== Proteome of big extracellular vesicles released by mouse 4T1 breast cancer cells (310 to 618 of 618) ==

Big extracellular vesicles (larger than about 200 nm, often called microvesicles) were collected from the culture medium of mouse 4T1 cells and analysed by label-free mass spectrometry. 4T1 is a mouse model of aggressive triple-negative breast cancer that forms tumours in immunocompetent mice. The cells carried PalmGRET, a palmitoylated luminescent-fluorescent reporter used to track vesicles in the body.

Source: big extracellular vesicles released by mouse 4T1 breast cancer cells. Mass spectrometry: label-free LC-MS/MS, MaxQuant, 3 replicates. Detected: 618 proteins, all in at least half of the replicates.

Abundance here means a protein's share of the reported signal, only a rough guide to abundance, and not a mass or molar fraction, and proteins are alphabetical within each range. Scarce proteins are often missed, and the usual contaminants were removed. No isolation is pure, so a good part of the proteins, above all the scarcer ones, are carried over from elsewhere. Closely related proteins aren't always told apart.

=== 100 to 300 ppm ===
Alanine--tRNA ligase, cytoplasmic (Aars1): known location: cytoplasm and nucleus; Multidrug resistance-associated protein 1 (Abcc1): known location: cell membrane and basolateral cell membrane; ATP-binding cassette sub-family E member 1 (Abce1): known location: cytoplasm and mitochondrion; 3-ketoacyl-CoA thiolase, mitochondrial (Acaa2): known location: mitochondrion; Medium-chain specific acyl-CoA dehydrogenase, mitochondrial (Acadm): known location: mitochondrion; ATP-citrate synthase (Acly): known location: cytoplasm and cytosol; Adhesion G protein-coupled receptor L2 (Adgrl2): known location: postsynaptic cell membrane; Mineralization regulator ANKH (Ankh): known location: cell membrane; Anillin (Anln): known location: nucleus and cytoplasm; Actin-related protein 2/3 complex subunit 5 (Arpc5): known location: cytoplasm and cytoskeleton; ATP synthase F(0) complex subunit f, mitochondrial (Atp5mf): known location: mitochondrion; ATP synthase peripheral stalk subunit d, mitochondrial (Atp5pd): known location: mitochondrion; BAR/IMD domain-containing adapter protein 2 (Baiap2): known location: cytoplasm and membrane; Calreticulin (Calr): known location: endoplasmic reticulum and cytoplasm; Macrophage-capping protein (Capg): known location: nucleus and cytoplasm; F-actin-capping protein subunit alpha-1 (Capza1): known location: cytoplasm and cytoskeleton; F-actin-capping protein subunit alpha-2 (Capza2); F-actin-capping protein subunit beta (Capzb): known location: cytoplasm and cytoskeleton; Caspase-3 (Casp3): known location: cytoplasm; Leukocyte surface antigen CD47 (Cd47): known location: cell membrane; Serine/threonine-protein kinase MRCK beta (Cdc42bpb): known location: cytoplasm and cell membrane; Claudin-3 (Cldn3): known location: cell junction and tight junction.
Claudin-4 (Cldn4): known location: cell junction and tight junction; Chloride intracellular channel protein 4 (Clic4): known location: cytoplasm and cytoskeleton; Coronin-1B (Coro1b): known location: cytoplasm and cytoskeleton; Cytochrome c oxidase subunit 6C (Cox6c): known location: mitochondrion; Ceruloplasmin (Cp): known location: secreted; Copine-3 (Cpne3): known location: nucleus and cytoplasm; Casein kinase II subunit alpha (Csnk2a1): known location: nucleus; Casein kinase II subunit beta (Csnk2b): known location: nucleus; Cytochrome b5 type B (Cyb5b): known location: mitochondrion; NADH-cytochrome b5 reductase 3 (Cyb5r3): known location: endoplasmic reticulum and mitochondrion; Dolichyl-diphosphooligosaccharide--protein glycosyltransferase subunit DAD1 (Dad1): known location: endoplasmic reticulum; Dedicator of cytokinesis protein 9 (Dock9): known location: endomembrane system; Enoyl-CoA hydratase, mitochondrial (Echs1): known location: mitochondrion; Eukaryotic translation initiation factor 3 subunit A (Eif3a): known location: cytoplasm and cytoskeleton; Eukaryotic translation initiation factor 3 subunit B (Eif3b): known location: cytoplasm and stress granule; Eukaryotic translation initiation factor 5A-1 (Eif5a/Eif5a2): known location: cytoplasm and nucleus; Endonuclease domain-containing 1 protein (Endod1): known location: secreted; Epithelial cell adhesion molecule (Epcam): known location: lateral cell membrane and cell junction; Bifunctional glutamate/proline--tRNA ligase (Eprs1): known location: cytoplasm and cytosol; Epidermal growth factor receptor kinase substrate 8 (Eps8): known location: cytoplasm and cell cortex; Electron transfer flavoprotein subunit alpha, mitochondrial (Etfa): known location: mitochondrion; Electron transfer flavoprotein subunit beta (Etfb): known location: mitochondrion.
Fumarate hydratase, mitochondrial (Fh): known location: mitochondrion and cytoplasm; Glutaminase kidney isoform, mitochondrial (Gls): known location: mitochondrion and cytoplasm; Guanine nucleotide-binding protein G(I)/G(S)/G(O) subunit gamma-5 (Gng5): known location: cell membrane; Glycerol-3-phosphate dehydrogenase, mitochondrial (Gpd2): known location: mitochondrion; Glucose-6-phosphate isomerase (Gpi): known location: cytoplasm and secreted; Retinoic acid-induced protein 3 (Gprc5a): known location: cell membrane; H-2 class I histocompatibility antigen, K-D alpha chain (H2-K1): known location: membrane; Trifunctional enzyme subunit beta, mitochondrial (Hadhb): known location: mitochondrion and endoplasmic reticulum; Heat shock 70 kDa protein 4 (Hspa4): known location: cytoplasm; Hypoxia up-regulated protein 1 (Hyou1): known location: endoplasmic reticulum; IgE-binding protein (Iap); Isocitrate dehydrogenase [NADP] cytoplasmic (Idh1): known location: cytoplasm and cytosol; Isocitrate dehydrogenase [NAD] subunit gamma 1, mitochondrial (Idh3g): known location: mitochondrion; Immunoglobulin superfamily member 8 (Igsf8): known location: cell membrane; MICOS complex subunit Mic60 (Immt): known location: mitochondrion; Integrin alpha-V (Itgav): known location: cell membrane and cell junction; Junction plakoglobin (Jup): known location: cell junction and adherens junction; Lysosome-associated membrane glycoprotein 2 (Lamp2): known location: lysosome and endosome membrane; Cytosol aminopeptidase (Lap3): known location: cytoplasm; LIM and SH3 domain protein 1 (Lasp1): known location: cytoplasm and cell cortex; Delta(14)-sterol reductase LBR (Lbr): known location: nucleus and cytoplasm; Mitochondrial proton/calcium exchanger protein (Letm1): known location: mitochondrion.
Lon protease homolog, mitochondrial (Lonp1): known location: mitochondrion; Tyrosine-protein kinase Lyn (Lyn): known location: cell membrane and nucleus; Mitogen-activated protein kinase 1 (Mapk1): known location: cytoplasm and cytoskeleton; MARCKS-related protein (Marcksl1): known location: cytoplasm and cytoskeleton; C-1-tetrahydrofolate synthase, cytoplasmic (Mthfd1): known location: cytoplasm; Myosin-10 (Myh10): known location: cell projection and lamellipodium; Myosin light polypeptide 6 (Myl6); Protein NDRG1 (Ndrg1): known location: cytoplasm and cytosol; NADH-ubiquinone oxidoreductase 75 kDa subunit, mitochondrial (Ndufs1): known location: mitochondrion; Na(+)/H(+) exchange regulatory cofactor NHE-RF1 (Nherf1): known location: cytoplasm and apical cell membrane; NAD(P) transhydrogenase, mitochondrial (Nnt): known location: mitochondrion; Ornithine aminotransferase, mitochondrial (Oat): known location: mitochondrion; 2-oxoglutarate dehydrogenase complex component E1 (Ogdh): known location: mitochondrion and nucleus; Proliferation-associated protein 2G4 (Pa2g4): known location: cytoplasm and nucleus; Bifunctional phosphoribosylaminoimidazole carboxylase/phosphoribosylaminoimidazole succinocarboxamide synthetase (Paics); Protein PALS2 (Pals2): known location: membrane; Poly(rC)-binding protein 2 (Pcbp2): known location: nucleus and cytoplasm; Pyruvate dehydrogenase E1 component subunit beta, mitochondrial (Pdhb): known location: mitochondrion; ATP-dependent 6-phosphofructokinase, liver type (Pfkl): known location: cytoplasm; 6-phosphogluconate dehydrogenase, decarboxylating (Pgd): known location: cytoplasm; Urokinase plasminogen activator surface receptor (Plaur): known location: cell membrane and secreted; Plectin (Plec): known location: cytoplasm and cytoskeleton.
Peptidyl-prolyl cis-trans isomerase B (Ppib): known location: endoplasmic reticulum and melanosome; Serine/threonine-protein phosphatase 2A 65 kDa regulatory subunit A alpha isoform (Ppp2r1a): known location: cytoplasm and nucleus; Peroxiredoxin-2 (Prdx2): known location: cytoplasm; Peroxiredoxin-6 (Prdx6): known location: cytoplasm and lysosome; 26S proteasome regulatory subunit 4 (Psmc1): known location: cytoplasm and nucleus; 26S proteasome non-ATPase regulatory subunit 2 (Psmd2); Pyrroline-5-carboxylate reductase 1, mitochondrial (Pycr1/Pycr2): known location: mitochondrion; Ras-related protein Rab-14 (Rab14): known location: recycling endosome and early endosome membrane; Ras-related protein Rab-21 (Rab21): known location: endoplasmic reticulum and Golgi; Ras-related protein Rab-8A (Rab8a/Rab13): known location: cell membrane and Golgi; Ras-related protein Ral-A (Rala): known location: cell membrane and cleavage furrow; Ras-related protein Rap-1A (Rap1a): known location: cell membrane and cell junction; Rho-related GTP-binding protein RhoG (Rhog): known location: cell membrane; Large ribosomal subunit protein uL11 (Rpl12): known location: cytoplasm; Large ribosomal subunit protein eL21 (Rpl21): known location: cytoplasm and cytosol; Large ribosomal subunit protein eL22 (Rpl22): known location: cytoplasm; Large ribosomal subunit protein eL24 (Rpl24): known location: cytoplasm; Large ribosomal subunit protein uL15 (Rpl27a): known location: cytoplasm; Large ribosomal subunit protein eL28 (Rpl28): known location: cytoplasm; Large ribosomal subunit protein eL32 (Rpl32/Rpl32-ps): known location: cytoplasm; Large ribosomal subunit protein uL29 (Rpl35): known location: cytoplasm; Large ribosomal subunit protein uL6 (Rpl9): known location: cytoplasm.
Small ribosomal subunit protein uS11 (Rps14): known location: cytoplasm and nucleus; Small ribosomal subunit protein uS8 (Rps15a): known location: cytoplasm and nucleus; Small ribosomal subunit protein uS10 (Rps20): known location: cytoplasm; Small ribosomal subunit protein uS12 (Rps23): known location: cytoplasm and cytosol; Small ribosomal subunit protein eS25 (Rps25): known location: cytoplasm; Small ribosomal subunit protein eS26 (Rps26): known location: cytoplasm and cytosol; Small ribosomal subunit protein eS27-like (Rps27l/Rps27); Small ribosomal subunit protein eS6 (Rps6): known location: cytoplasm and nucleus; Small ribosomal subunit protein eS7 (Rps7): known location: cytoplasm and cytoskeleton; Reticulon-3 (Rtn3): known location: endoplasmic reticulum and Golgi; Septin-11 (Septin11): known location: cytoplasm and cytoskeleton; Septin-7 (Septin7): known location: cytoplasm and chromosome; Serpin B6 (Serpinb6): known location: cytoplasm; Mitochondrial 2-oxoglutarate/malate carrier protein (Slc25a11): known location: mitochondrion; Electrogenic aspartate/glutamate antiporter SLC25A13, mitochondrial (Slc25a13): known location: mitochondrion; Sodium-coupled neutral amino acid symporter 2 (Slc38a2): known location: cell membrane; Choline transporter-like protein 1 (Slc44a1): known location: cell membrane and mitochondrion; Choline transporter-like protein 2 (Slc44a2): known location: cell membrane and mitochondrion; Acid sphingomyelinase-like phosphodiesterase 3b (Smpdl3b): known location: secreted and cell membrane; Sequestosome-1 (Sqstm1): known location: cytoplasmic vesicle and autophagosome; Translocon-associated protein subunit delta (Ssr4): known location: endoplasmic reticulum; Metalloreductase STEAP2 (Steap2): known location: cell membrane and endosome membrane.
Syntaxin-binding protein 3 (Stxbp3): known location: cytoplasm and cytosol; Succinate--CoA ligase [ADP/GDP-forming] subunit alpha, mitochondrial (Suclg1): known location: mitochondrion; Tight junction protein 2 (Tjp2): known location: cell junction and adherens junction; Transketolase (Tkt); Transmembrane emp24 domain-containing protein 10 (Tmed10): known location: endoplasmic reticulum and Golgi; Transmembrane protease serine 11E (Tmprss11e): known location: cell membrane and secreted; Thioredoxin-related transmembrane protein 1 (Tmx1): known location: endoplasmic reticulum and mitochondrion; Tropomyosin alpha-3 chain (Tpm3/Tpm2/Tpm1): known location: cytoplasm and cytoskeleton; Translationally-controlled tumor protein (Tpt1): known location: cytoplasm; Heat shock protein 75 kDa, mitochondrial (Trap1): known location: mitochondrion; Tubulin alpha-4A chain (Tuba4a): known location: cytoplasm and cytoskeleton; UDP-glucose:glycoprotein glucosyltransferase 1 (Uggt1): known location: endoplasmic reticulum; Vinculin (Vcl): known location: cell membrane and cell junction; Tyrosine-protein kinase Yes (Yes1): known location: cell membrane and cytoplasm.

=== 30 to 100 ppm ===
Acetoacetyl-CoA synthetase (Aacs): known location: cytoplasm and cytosol; Abl interactor 1 (Abi1): known location: cytoplasm and nucleus; Complex I assembly factor ACAD9, mitochondrial (Acad9): known location: mitochondrion; Short-chain specific acyl-CoA dehydrogenase, mitochondrial (Acads): known location: mitochondrion; Beta-centractin (Actr1b/Actr1a): known location: cytoplasm and cytoskeleton; ADP-dependent glucokinase (Adpgk): known location: secreted; Actin filament-associated protein 1 (Afap1): known location: cytoplasm and cytoskeleton; Afadin (Afdn): known location: cell junction and adherens junction; Angiopoietin-related protein 2 (Angptl2): known location: secreted.
ATP synthase F(0) complex subunit k, mitochondrial (Atp5mk): known location: mitochondrion; Tyrosine-protein kinase receptor UFO (Axl): known location: cell membrane; CD151 antigen (Cd151): known location: cell membrane; CD82 antigen (Cd82): known location: cell membrane and cytoplasmic vesicle; Cofilin-2 (Cfl2): known location: nucleus and cytoplasm; Charged multivesicular body protein 4b (Chmp4b): known location: cytoplasm and cytosol; 2',3'-cyclic-nucleotide 3'-phosphodiesterase (Cnp): known location: membrane and melanosome; Collagen alpha-1(XVIII) chain (Col18a1): known location: secreted and extracellular space; Procollagen galactosyltransferase 1 (Colgalt1): known location: endoplasmic reticulum.
Copine-1 (Cpne1): known location: nucleus and cytoplasm; Aspartate--tRNA ligase, cytoplasmic (Dars1): known location: cytoplasm; ATP-dependent RNA helicase DDX39A (Ddx39a/Ddx39b): known location: nucleus and cytoplasm; Sphingolipid delta(4)-desaturase DES1 (Degs1): known location: mitochondrion and endoplasmic reticulum; Disks large homolog 1 (Dlg1): known location: cell membrane and basolateral cell membrane; DnaJ homolog subfamily A member 1 (Dnaja1): known location: membrane and cytoplasm; DnaJ homolog subfamily A member 2 (Dnaja2): known location: membrane; Elongation factor 1-delta (Eef1d): known location: nucleus; Eukaryotic translation initiation factor 2 subunit 3, X-linked (Eif2s3x/Eif2s3y): known location: cytoplasm and cytosol.
Eukaryotic translation initiation factor 3 subunit C (Eif3c): known location: cytoplasm; Eukaryotic translation initiation factor 3 subunit L (Eif3l): known location: cytoplasm; Endoglin (Eng): known location: cell membrane; Band 4.1-like protein 5 (Epb41l5): known location: cytoplasm and cell junction; Fermitin family homolog 2 (Fermt2): known location: cytoplasm and cell cortex; Filamin-C (Flnc): known location: cytoplasm and membrane; Flotillin-1 (Flot1): known location: cell membrane and endosome; Flotillin-2 (Flot2): known location: cell membrane and membrane; Formin-like protein 1 (Fmnl1): known location: cytoplasm and cell membrane.
Formin-like protein 2 (Fmnl2); Glycine--tRNA ligase (Gars1): known location: cytoplasm and mitochondrion; Trifunctional purine biosynthetic protein adenosine-3 (Gart); 2-amino-3-ketobutyrate coenzyme A ligase, mitochondrial (Gcat): known location: mitochondrion and nucleus; Stalled ribosome sensor GCN1 (Gcn1): known location: cytoplasm; Elongation factor G, mitochondrial (Gfm1): known location: mitochondrion; Guanine nucleotide-binding protein G(q) subunit alpha (Gnaq): known location: cell membrane and Golgi; Guanine nucleotide-binding protein G(I)/G(S)/G(O) subunit gamma-12 (Gng12): known location: cell membrane; Golgin subfamily A member 7 (Golga7): known location: Golgi.
Glypican-1 (Gpc1): known location: cell membrane and endosome; Glutathione reductase, mitochondrial (Gsr): known location: mitochondrion and cytoplasm; Hydroxyacyl-coenzyme A dehydrogenase, mitochondrial (Hadh): known location: mitochondrion and nucleus; Heterogeneous nuclear ribonucleoprotein K (Hnrnpk): known location: cytoplasm and nucleus; Heterogeneous nuclear ribonucleoprotein U (Hnrnpu): known location: nucleus and chromosome; Peroxisomal multifunctional enzyme type 2 (Hsd17b4): known location: peroxisome; Heat shock 70 kDa protein 1A (Hspa1a/Hspa1b): known location: cytoplasm and nucleus; Heat shock protein 105 kDa (Hsph1): known location: cytoplasm and nucleus; Insulin-like growth factor 1 receptor (Igf1r): known location: cell membrane.
Inner centromere protein (Incenp): known location: chromosome and centromere; Importin-7 (Ipo7): known location: cytoplasm and nucleus; IST1 homolog (Ist1): known location: cytoplasmic vesicle and cytoplasm; Inositol-3-phosphate synthase 1 (Isyna1): known location: cytoplasm; Integrin alpha-5 (Itga5): known location: cell membrane and cell junction; Lysine--tRNA ligase (Kars1): known location: cytoplasm and cytosol; Kinesin-like protein KIF2A (Kif2a): known location: cytoplasm and cytoskeleton; Kinesin-1 heavy chain (Kif5b): known location: cytoplasm and cytoskeleton; Importin subunit alpha-3 (Kpna4): known location: cytoplasm and nucleus.
Lysosome-associated membrane glycoprotein 1 (Lamp1): known location: lysosome and endosome membrane; Galectin-3 (Lgals3): known location: cytoplasm and nucleus; Protein lin-7 homolog C (Lin7c): known location: cell membrane and basolateral cell membrane; Prelamin-A/C (Lmna): known location: nucleus and nucleoplasm; Leucine-rich repeat-containing protein 59 (Lrrc59): known location: microsome membrane and endoplasmic reticulum; Amine oxidase [flavin-containing] A (Maoa): known location: mitochondrion; NAD-dependent malic enzyme, mitochondrial (Me2): known location: mitochondrion; 55 kDa erythrocyte membrane protein (Mpp1): known location: cell membrane and cell projection; Unconventional myosin-Ie (Myo1e): known location: cytoplasm and cell junction.
Unconventional myosin-IXb (Myo9b): known location: cytoplasm and cell cortex; Nascent polypeptide-associated complex subunit alpha (Naca): known location: cytoplasm and nucleus; NADH dehydrogenase [ubiquinone] iron-sulfur protein 3, mitochondrial (Ndufs3): known location: mitochondrion; NHS-like protein 3 (Nhsl3); Neuropilin-2 (Nrp2): known location: membrane; Sterol-4-alpha-carboxylate 3-dehydrogenase, decarboxylating (Nsdhl): known location: endoplasmic reticulum and lipid droplet; Obg-like ATPase 1 (Ola1): known location: cytoplasm and nucleus; Succinyl-CoA:3-ketoacid coenzyme A transferase 1, mitochondrial (Oxct1): known location: mitochondrion; Protein kinase C and casein kinase substrate in neurons protein 2 (Pacsin2): known location: cytoplasm and cytoskeleton.
Platelet-activating factor acetylhydrolase IB subunit beta (Pafah1b1): known location: cytoplasm and cytoskeleton; [Pyruvate dehydrogenase (acetyl-transferring)] kinase isozyme 3, mitochondrial (Pdk3): known location: mitochondrion; Presequence protease, mitochondrial (Pitrm1): known location: mitochondrion; 1-phosphatidylinositol 4,5-bisphosphate phosphodiesterase beta-3 (Plcb3): known location: cytoplasm and membrane; 1-phosphatidylinositol 4,5-bisphosphate phosphodiesterase delta-3 (Plcd3): known location: membrane and cytoplasm; Serine/threonine-protein kinase PLK1 (Plk1): known location: nucleus and chromosome; Inorganic pyrophosphatase (Ppa1): known location: cytoplasm; Serine/threonine-protein phosphatase PP1-gamma catalytic subunit (Ppp1cc): known location: cytoplasm and nucleus; Phostensin (Ppp1r18): known location: cytoplasm and cytoskeleton.
Peroxiredoxin-5, mitochondrial (Prdx5): known location: mitochondrion and cytoplasm; Prolyl endopeptidase (Prep): known location: cytoplasm; Ribose-phosphate pyrophosphokinase 1 (Prps1/Prps2); Proteasome subunit alpha type-6 (Psma6): known location: cytoplasm and nucleus; Proteasome subunit alpha type-7 (Psma7/Psma8): known location: cytoplasm and nucleus; 26S proteasome non-ATPase regulatory subunit 11 (Psmd11); 26S proteasome non-ATPase regulatory subunit 3 (Psmd3); Prostaglandin E synthase 3 (Ptges3): known location: cytoplasm; Receptor-type tyrosine-protein phosphatase alpha (Ptpra): known location: cell membrane and cell junction.
Ras-related protein Rab-1B (Rab1b): known location: cytoplasm and membrane; Ras-related protein Rab-31 (Rab31): known location: early endosome and Golgi; Ras-related protein Rab-34 (Rab34): known location: cytoplasm and Golgi; Ras-related protein Rab-8B (Rab8b): known location: cell membrane and cytoplasmic vesicle; Arginine--tRNA ligase, cytoplasmic (Rars1): known location: cytoplasm and cytosol; Retinol dehydrogenase 11 (Rdh11): known location: endoplasmic reticulum; GTP-binding protein Rheb (Rheb): known location: endomembrane system and lysosome; Protein XRP2 (Rp2): known location: cell membrane and cell projection; Large ribosomal subunit protein uL1 (Rpl10a): known location: cytoplasm.
Large ribosomal subunit protein uL22 (Rpl17): known location: cytoplasm; Large ribosomal subunit protein eL19 (Rpl19): known location: cytoplasm; Large ribosomal subunit protein eL34 (Rpl34): known location: cytoplasm and cytosol; Small ribosomal subunit protein eS24 (Rps24): known location: cytoplasm and nucleus; Ras-related protein R-Ras (Rras): known location: cell membrane; RuvB-like 1 (Ruvbl1): known location: nucleus and nucleoplasm; Sorting and assembly machinery component 50 homolog (Samm50): known location: mitochondrion and cytoplasm; Protein scribble homolog (Scrib): known location: cell membrane and cell junction; Succinate dehydrogenase [ubiquinone] iron-sulfur subunit, mitochondrial (Sdhb): known location: mitochondrion.
Septin-9 (Septin9): known location: cytoplasm and cytoskeleton; Sideroflexin-1 (Sfxn1): known location: mitochondrion; Tricarboxylate transport protein, mitochondrial (Slc25a1): known location: mitochondrion; Sodium bicarbonate cotransporter 3 (Slc4a7): known location: basolateral cell membrane and apical cell membrane; High affinity cationic amino acid transporter 1 (Slc7a1): known location: cell membrane; Solute carrier organic anion transporter family member 2A1 (Slco2a1): known location: cell membrane and basal cell membrane; Beta-2-syntrophin (Sntb2): known location: membrane and cytoplasmic vesicle; Sorting nexin-9 (Snx9): known location: cytoplasmic vesicle membrane and cell membrane; Superoxide dismutase [Cu-Zn] (Sod1): known location: cytoplasm and nucleus.
Spermidine synthase (Srm); Signal recognition particle receptor subunit beta (Srprb): known location: endoplasmic reticulum; Stress-induced-phosphoprotein 1 (Stip1): known location: cytoplasm and nucleus; Stomatin-like protein 2, mitochondrial (Stoml2): known location: cell membrane and mitochondrion; Syntaxin-4 (Stx4): known location: cell membrane and cell projection; Succinate--CoA ligase [ADP-forming] subunit beta, mitochondrial (Sucla2): known location: mitochondrion; Synaptophysin-like protein 1 (Sypl1): known location: cytoplasmic vesicle membrane and melanosome; Transgelin-2 (Tagln2); Threonine--tRNA ligase 1, cytoplasmic (Tars1): known location: cytoplasm.
Mitochondrial import receptor subunit TOM40 homolog (Tomm40): known location: mitochondrion; Tropomyosin alpha-4 chain (Tpm4): known location: cytoplasm and cytoskeleton; Transient receptor potential cation channel subfamily V member 4 (Trpv4): known location: cell membrane and apical cell membrane; Tumor susceptibility gene 101 protein (Tsg101): known location: cytoplasm and early endosome membrane; Tubulin beta-6 chain (Tubb6): known location: cytoplasm and cytoskeleton; Vesicle-associated membrane protein 3 (Vamp3/Vamp2): known location: early endosome membrane and recycling endosome membrane; Vacuolar protein sorting-associated protein 35 (Vps35): known location: cytoplasm and membrane; Vacuolar protein sorting-associated protein 4B (Vps4b): known location: late endosome membrane; Actin-binding protein WASF2 (Wasf2): known location: cytoplasm and cytoskeleton.

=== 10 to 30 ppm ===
Cytosolic acyl coenzyme A thioester hydrolase (Acot7): known location: cytoplasm and cytosol; PRA1 family protein 3 (Arl6ip5): known location: endoplasmic reticulum and cell membrane; Eukaryotic translation initiation factor 3 subunit E (Eif3e): known location: cytoplasm and nucleus; Extended synaptotagmin-1 (Esyt1): known location: endoplasmic reticulum and cell membrane; Ferritin light chain 1 (Ftl1): known location: cytoplasm and cytoplasmic vesicle; G-protein coupled receptor 39 (Gpr39): known location: cell membrane; Vigilin (Hdlbp): known location: cytoplasm and nucleus; Heterogeneous nuclear ribonucleoprotein H2 (Hnrnph2/Hnrnph1): known location: nucleus and nucleoplasm; Importin-9 (Ipo9): known location: cytoplasm and nucleus; Keratin, type II cytoskeletal 7 (Krt7); Nucleosome assembly protein 1-like 1 (Nap1l1): known location: nucleus and cytoplasm; Platelet-activating factor acetylhydrolase IB subunit alpha1 (Pafah1b3): known location: cytoplasm; Prenylcysteine oxidase 1 (Pcyox1): known location: lysosome; 6-phosphogluconolactonase (Pgls): known location: cytoplasm; Urokinase-type plasminogen activator (Plau): known location: secreted; Pre-mRNA-processing factor 19 (Prpf19): known location: nucleus and nucleoplasm; Proteasome subunit alpha type-4 (Psma4): known location: cytoplasm and nucleus; 26S proteasome non-ATPase regulatory subunit 1 (Psmd1); Heterogeneous nuclear ribonucleoprotein Q (Syncrip): known location: nucleus and nucleoplasm.